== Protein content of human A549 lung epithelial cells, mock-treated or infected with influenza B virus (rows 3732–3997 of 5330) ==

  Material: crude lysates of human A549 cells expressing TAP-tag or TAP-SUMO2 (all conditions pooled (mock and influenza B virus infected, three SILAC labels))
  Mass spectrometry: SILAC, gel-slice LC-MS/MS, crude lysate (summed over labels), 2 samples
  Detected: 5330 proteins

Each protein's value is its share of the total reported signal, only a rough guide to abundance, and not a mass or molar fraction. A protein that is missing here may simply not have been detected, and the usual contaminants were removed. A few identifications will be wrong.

Symbol	Abundance (ppm)	Found in
LYSMD2	5.3	2/2
HERC5	5.3	2/2
AP1S2	5.3	2/2
STRIP1/STRIP2	5.3	2/2
DMAP1	5.3	2/2
RHOB	5.3	2/2
FUNDC2	5.3	2/2
SNF8	5.3	2/2
SCP2	5.3	2/2
SLC25A20	5.3	2/2
POP7	5.3	2/2
ERCC1	5.2	2/2
TRAPPC1	5.2	2/2
TRIM33	5.2	2/2
NFKBIB	5.2	2/2
KDM2A	5.2	2/2
ASAP2	5.2	2/2
KYAT3	5.2	2/2
SH2D4A	5.2	1/2
CREG1	5.2	2/2
TMEM263	5.2	2/2
USP32	5.2	2/2
TMEM165	5.2	2/2
SDR39U1	5.2	2/2
GNAQ	5.2	2/2
SH3GLB1	5.2	2/2
FADS1	5.2	2/2
TSR2	5.2	2/2
MALSU1	5.2	2/2
ARL6IP4	5.1	2/2
THTPA	5.1	2/2
DHX32	5.1	2/2
ARSL	5.1	2/2
CDK9	5.1	2/2
DIS3L2	5.1	2/2
TTC38	5.1	2/2
MTG1	5.1	2/2
TARBP1	5.1	2/2
CD276	5.1	2/2
BAIAP2	5.1	2/2
TAOK3	5.1	2/2
ARHGEF11	5.1	2/2
PRTFDC1	5.1	2/2
RAD1	5.1	2/2
PEG10	5.1	2/2
TOM1L1	5.1	2/2
BNIP2	5.1	2/2
HSP90AB4P	5.1	2/2
WDR70	5.1	2/2
REPIN1	5	2/2
LCMT1	5	1/2
NAT1	5	2/2
HMGN1	5	2/2
SLC25A17	5	2/2
TFE3	5	2/2
PIP4K2A	5	2/2
HPS3	5	2/2
GNL1	5	2/2
MED25	5	2/2
HPF1	5	2/2
PHLDA2	5	2/2
MED15	5	2/2
STX5	5	2/2
OSBPL11	5	2/2
LSG1	5	2/2
TUBGCP5	5	2/2
SAP30	5	2/2
RASSF2	4.9	1/2
VMA22	4.9	2/2
LIMD1	4.9	2/2
USP11	4.9	2/2
SYNJ2	4.9	2/2
ZMIZ1	4.9	2/2
EXOC8	4.9	2/2
TOE1	4.9	2/2
BRD3	4.9	2/2
RNF170	4.9	2/2
TFCP2	4.9	2/2
CHID1	4.9	2/2
SLC12A4	4.9	2/2
PRORP	4.9	2/2
TTI2	4.9	2/2
PXMP2	4.9	2/2
BIN3	4.9	2/2
PDP1	4.9	2/2
ARMC6	4.9	2/2
NDRG1	4.9	2/2
MPV17	4.9	2/2
UNK	4.9	2/2
TOX4	4.9	2/2
CLCC1	4.8	2/2
RPL35A	4.8	2/2
PTPMT1	4.8	2/2
PMS2	4.8	2/2
PPP3R1	4.8	2/2
WASH3P/WASH2P/WASH6P	4.8	2/2
GTF2A1	4.8	2/2
ISG20	4.8	2/2
ENO3	4.8	2/2
QRICH1	4.8	2/2
PEX16	4.8	2/2
SLC1A4	4.8	2/2
VPS13A	4.8	2/2
EHMT1	4.8	2/2
NOP53	4.8	2/2
BLOC1S6	4.7	2/2
DDX28	4.7	2/2
NCS1	4.7	2/2
EARS2	4.7	2/2
COMTD1	4.7	2/2
PML	4.7	2/2
INTS5	4.7	2/2
ATG7	4.7	1/2
ASPM	4.7	1/2
BIN1	4.7	2/2
SETDB1	4.7	2/2
KIF3A	4.7	2/2
CYBC1	4.7	2/2
HAUS2	4.7	2/2
PIEZO1	4.7	1/2
HERC1	4.7	2/2
MTFP1	4.7	2/2
MAEA	4.7	2/2
ROR1	4.7	2/2
TMF1	4.7	2/2
GEMIN8	4.7	2/2
ZFP36L1	4.7	2/2
ANXA13	4.7	2/2
COIL	4.7	2/2
USP36	4.7	2/2
FAM83G	4.6	2/2
NUMBL/NUMB	4.6	2/2
HEMK2	4.6	2/2
TBCA	4.6	1/2
RANBP6	4.6	2/2
SCD	4.6	2/2
MAP4K5	4.6	2/2
GAN	4.6	2/2
ELP4	4.6	1/2
SETX	4.6	2/2
ATG9A	4.6	2/2
NPTN	4.6	2/2
ZFP91	4.6	2/2
MAPRE2	4.6	2/2
WWC1	4.6	2/2
TRAPPC12	4.6	2/2
PIBF1	4.5	2/2
ACADS	4.5	2/2
GTPBP10	4.5	2/2
DLGAP4	4.5	2/2
AVEN	4.5	2/2
NRG1	4.5	2/2
UAP1	4.5	1/2
L2HGDH	4.5	2/2
RINT1	4.5	2/2
PUM1	4.5	2/2
GALNT7	4.5	1/2
NOPCHAP1	4.5	2/2
B3GAT3	4.4	2/2
ARFRP1	4.4	2/2
PTDSS2	4.4	2/2
STK39	4.4	2/2
XRCC4	4.4	2/2
GPATCH8	4.4	2/2
INPP5K	4.4	2/2
LMF2	4.4	2/2
PALS1	4.4	2/2
UXT	4.4	2/2
TIMM22	4.4	2/2
INTS13	4.4	2/2
PYCARD	4.4	2/2
CTDSPL2	4.4	2/2
MGA	4.4	2/2
ZNF629	4.4	2/2
PLEKHA5	4.4	2/2
CENPM	4.4	2/2
ZNF202	4.4	2/2
PPOX	4.4	2/2
SPTY2D1	4.4	2/2
ADGRE5	4.4	2/2
EIF2AK4	4.4	2/2
CEP41	4.4	2/2
PRCC	4.3	2/2
EPS8	4.3	2/2
UFSP2	4.3	2/2
CDK5RAP2	4.3	2/2
ISY1	4.3	1/2
APIP	4.3	2/2
DGAT1	4.3	2/2
ATG2B	4.3	2/2
SLC25A32	4.3	2/2
RAB11FIP5	4.3	2/2
RNF181	4.3	2/2
HRAS	4.3	2/2
PRR12	4.3	2/2
SYVN1	4.3	2/2
PPAN	4.3	2/2
WDR7	4.3	2/2
CREBBP	4.3	2/2
TEAD1	4.3	2/2
RBPMS	4.3	2/2
MMTAG2	4.3	2/2
CLXN	4.3	1/2
METTL26	4.3	2/2
POGK	4.3	1/2
RANBP9	4.3	2/2
SHCBP1	4.3	2/2
NCK1	4.3	2/2
DAGLB	4.3	2/2
AFTPH	4.3	2/2
TBCC	4.2	2/2
FCHO2	4.2	2/2
BRD8	4.2	2/2
STRA6	4.2	2/2
DDHD2	4.2	2/2
WDR81	4.2	2/2
ZFYVE19	4.2	2/2
TCP11L1	4.2	2/2
TLCD1	4.2	2/2
COG8	4.2	2/2
SMYD3	4.2	2/2
FIP1L1	4.2	2/2
MARCKSL1	4.2	2/2
MAGED1	4.2	2/2
FHIP2B	4.1	2/2
ICE1	4.1	2/2
USP48	4.1	2/2
SETD1A	4.1	2/2
FAM114A2	4.1	2/2
TFAP2D	4.1	2/2
BAK1	4.1	2/2
STEEP1	4.1	2/2
ZC2HC1A	4.1	2/2
STAT6	4.1	2/2
SHOC2	4.1	2/2
VPS37A	4.1	2/2
UBR7	4.1	2/2
COL5A1	4.1	2/2
CCDC50	4.1	2/2
SPIN1	4.1	2/2
DPH5	4.1	1/2
RNF214	4	2/2
TK2	4	2/2
AKAP8L	4	2/2
MTR	4	2/2
KIF14	4	2/2
KRAS	4	2/2
TTF2	4	2/2
CASC3	4	2/2
SFXN4	4	2/2
CCDC90B	4	2/2
SKA1	4	2/2
PHRF1	4	2/2
DHRS3	4	2/2
SCPEP1	4	2/2
NRM	4	2/2
CC2D1B	4	2/2
FAM120C	4	2/2
UTP3	4	2/2
ARHGEF40	4	2/2
CUSTOS	4	2/2
CLP1	3.9	1/2
MAPK9/MAPK10	3.9	1/2
FYCO1	3.9	2/2
KIF13A	3.9	2/2
EHMT2	3.9	2/2